# VIT_17s0000g08390 – 1-deoxy-D-xylulose-5-phosphate reductoisomerase in Vitis vinifera [D7SHS1]

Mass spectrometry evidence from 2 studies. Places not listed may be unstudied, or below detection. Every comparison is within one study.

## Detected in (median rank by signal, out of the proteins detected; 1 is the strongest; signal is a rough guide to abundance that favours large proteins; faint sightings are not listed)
leaf; no. 320 of 2900 (1 study)
leaf (Vitis vinifera with Grapevine red blotch virus); no. 370 of 3000 (1 study)
young leaf; no. 490 of 2400 (1 study)
young leaf (Vitis vinifera with Grapevine red blotch virus); no. 540 of 2400 (1 study)
berry mesocarp; no. 710 of 1400 (1 study)
leaf petiole (Vitis vinifera with Grapevine red blotch virus); no. 2200 of 4000 (1 study)
leaf petiole; no. 2500 of 3900 (1 study)

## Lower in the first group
veraison vs pre-veraison — berry mesocarp of Niagara Rosada grapevine — 16× (n=3)
post-veraison vs pre-veraison — berry mesocarp of Niagara Rosada grapevine — 14× (n=3)